## POTEKP Putative beta-actin-like protein 3 in Homo sapiens

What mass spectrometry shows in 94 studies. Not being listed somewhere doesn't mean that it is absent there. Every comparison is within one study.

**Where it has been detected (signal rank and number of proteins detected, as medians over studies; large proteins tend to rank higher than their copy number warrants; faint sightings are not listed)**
NCI-H292 cells | no. 6 of 6000 (1 study)
gastric tumor tissue immune cells | no. 29 of 1600 (1 study)
stratum corneum | no. 46 of 3500 (1 study)
oral squamous cell carcinoma | no. 63 of 4600 (1 study)
gastric tumor stroma | no. 48 of 1500 (1 study)
retina | no. 68 of 2100 (1 study)
drain fluid | no. 63 of 1500 (1 study)
SiHa cells | no. 67 of 1400 (1 study)
MAST109 cells | no. 180 of 8700 (1 study)
C-33 A cells | no. 86 of 1400 (1 study)
Mast97 cells | no. 250 of 8700 (1 study)
KCNR cells | no. 280 of 8700 (1 study)
gastric tumor tissue | no. 120 of 1500 (1 study)
brainstem organoids | no. 290 of 3000 (1 study)
exocrine pancreas parenchyma | no. 310 of 2500 (1 study)
ileal surface epithelium | no. 210 of 1100 (1 study)
white matter | no. 310 of 2000 (2 studies, 260 to 360)
lung microvascular endothelial cells | no. 490 of 4600 (1 study)
PSN1 cells | no. 740 of 8900 (1 study)
OV81.2 cells | no. 720 of 7200 (1 study)
colon cancer cells | no. 700 of 6100 (1 study)
OVCAR-3 cells | no. 830 of 7300 (1 study)
cerebral cortex | no. 690 of 4100 (2 studies, 400 to 980)
Purkinje cells | no. 670 of 3400 (1 study)
THP-1 cells (Homo sapiens with Mycobacterium marinum) | no. 640 of 3100 (1 study)
cervix | no. 280 of 460 (1 study)
glioblastoma | no. 1200 of 8300 (2 studies, 290 to 2200)
HCC827 cells | no. 430 of 960 (1 study)
pancreatic stroma | no. 640 of 2000 (1 study)
saliva | no. 450 of 930 (2 studies, 440 to 460)
brain | no. 1000 of 4700 (3 studies, 1000 to 4000)
trigeminal ganglion | no. 740 of 2300 (1 study)
blood neutrophils | no. 1100 of 4300 (3 studies, 53 to 1200)
prefrontal cortex | no. 680 of 1500 (1 study)
urinary bladder | no. 710 of 1600 (1 study)
trophectoderm-like cells | no. 2000 of 8600 (1 study)
MO3.13 cells | no. 920 of 1600 (1 study)
heart left ventricle | no. 1900 of 6800 (2 studies, 900 to 2800)
OV231 cells | no. 2000 of 7200 (1 study)
iPSC-derived astrocytes | no. 2000 of 6800 (2 studies, 860 to 3100)
decidua | no. 1100 of 1900 (1 study)
middle temporal gyrus | no. 1400 of 3200 (1 study)
heart | no. 1700 of 4400 (2 studies, 400 to 3000)
SCC13 cells | no. 1700 of 4400 (1 study)
spleen | no. 1500 of 3200 (1 study)
sensorimotor cortex | no. 1500 of 3200 (1 study)
ovarian carcinoma | no. 1800 of 4400 (1 study)
epidermal keratinocytes | no. 1600 of 3400 (2 studies, 1100 to 2200)
keratinocytes | no. 2100 of 4900 (1 study)
SGBS preadipocytes | no. 1700 of 2600 (1 study)
colorectal adenoma | no. 2500 of 5200 (2 studies, 2300 to 2600)
melanoma | no. 2800 of 6100 (2 studies, 790 to 4900)
Hs 578T cells | no. 2700 of 5500 (1 study)
hCMEC/D3 cells | no. 2100 of 3200 (1 study)
cardiac endothelial cells | no. 3500 of 8400 (1 study)
HUVEC | no. 3600 of 8900 (2 studies, 2200 to 5100)
neutrophils | no. 3400 of 5000 (1 study)
IMR-90 cells | no. 4600 of 8500 (1 study)
aortic smooth muscle cells | no. 3600 of 5300 (1 study)
blood outgrowth endothelial cells | no. 4700 of 8300 (1 study)
pancreatic neuroendocrine neoplasm | no. 4400 of 7000 (1 study)
SW620 cells | no. 4500 of 7200 (1 study)
mesenchymal stem cells | no. 4500 of 6800 (1 study)
A549 cells (Homo sapiens with Influenza A virus) | no. 5300 of 8600 (1 study)
liver endothelial cells | no. 5600 of 8400 (1 study)
iPSC-derived macrophages | no. 5900 of 9100 (1 study)
brain endothelial cells | no. 5800 of 8500 (1 study)
lung endothelial cells | no. 5900 of 8500 (1 study)

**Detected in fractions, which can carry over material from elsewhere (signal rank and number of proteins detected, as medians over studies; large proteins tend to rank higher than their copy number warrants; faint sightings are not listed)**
HCT116 cells, extracellular vesicles | no. 17 of 630 (1 study)
MRC-5 cells, membranes | no. 36 of 870 (1 study)
H69AR cells, membranes | no. 39 of 830 (1 study)
bronchial epithelial cells, mucus | no. 120 of 4000 (1 study)
nasal epithelial cells, mucus | no. 120 of 4000 (1 study)
retina, extracellular vesicles | no. 79 of 1300 (1 study)
Jurkat cells, extracellular vesicles | no. 110 of 1600 (1 study)
urine, extracellular vesicles | no. 320 of 1800 (2 studies, 150 to 490)
dermal fibroblasts, extracellular matrix | no. 310 of 1400 (1 study)
HEK293T cells, mitochondria | no. 760 of 2700 (1 study)

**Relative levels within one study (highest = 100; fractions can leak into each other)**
PH5CM-LTb1 cells 100, PH5CH-LTm cells 38, PH5CH cells 13, SNU-387 cells 10, down to HepG2 cells 1
gastric tumor tissue immune cells 100, gastric tumor stroma 83, gastric tumor tissue 14

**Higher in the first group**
differentiated polarized monolayers of human ARPE-19 cells | LPS (24 h) vs untreated | 1.3x (n=3)
intestinal biopsies (ileum or colon) from newly diagnosed, treatment-naive patients and healthy controls | Crohn's disease vs healthy control | 2.2x (n=67)
decellularized extracellular matrix deposited by iPSC-derived cardiac fibroblasts | pro-fibrotic conditions (no bFGF, higher seeding density) vs control (bFGF) | 6.7x (n=3)
formalin-fixed paraffin-embedded liver tissue from patients with hepatocellular carcinoma | lymphocyte-rich hepatocellular carcinoma vs adjacent normal tissue | 1.8x (n=13)
human MCF7 breast cancer cells | tamoxifen-resistant (TAMR) vs parental, both serum-starved and unstimulated | 2.1x (n=3)
formalin-fixed paraffin-embedded pancreas tissue from people | pancreatic ductal adenocarcinoma vs normal | quantified only in ductal adenocarcinoma (n=9)
formalin-fixed paraffin-embedded testis biopsies from men with azoospermia | Sertoli cell only syndrome vs obstructive azoospermia with normal spermatogenesis | 2.3x (n=9)

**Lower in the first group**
adrenal gland tissue from children | adrenocortical tumour vs normal adrenal tissue | 2x (n=32)
human ASC/TERT1 adipose-derived mesenchymal stem cells carrying a control shRNA vector | osteogenic induction for 14 days vs growth medium (day 0), control shRNA cells | 2.6x (n=3)
human induced pluripotent stem cells 201B7 vs human dermal fibroblasts HDF1388 in culture | iPSC 201B7 vs parental dermal fibroblasts | quantified only in Fibroblasts (n=3)
human OMM2.5 uveal melanoma cells expressing Cas9 with a doxycycline-inducible CDS2 sgRNA | doxycycline-induced CDS2 knockout vs DMSO vehicle | 3x (n=3)
human THP-1 cells | Semliki Forest virus infection vs mock | 6.1x (n=4)

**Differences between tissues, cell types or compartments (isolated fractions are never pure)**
Homo sapiens A549 cells | late vs early endosomes, infected without amphotericin B | 3.3x lower (n=3)
Homo sapiens foreskin fibroblasts | nuclear vs cytoplasmic fraction, mock-infected | 2.8x higher (n=3)
Homo sapiens | tumor cell regions vs cancer-associated fibroblast regions | 5.7x lower (n=3)
laser-microdissected formalin-fixed paraffin-embedded lung sections from people with idiopathic pulmonary fibrosis | blood vessels vs alveoli | 2.9x higher (n=3)
Homo sapiens extracellular vesicles | MDA-MB-453 exosomes vs MCF7 exosomes | 2.4x higher (n=4)
Homo sapiens | ductal organoids vs exocrine tissue | quantified only in Ductal organoids (n=2)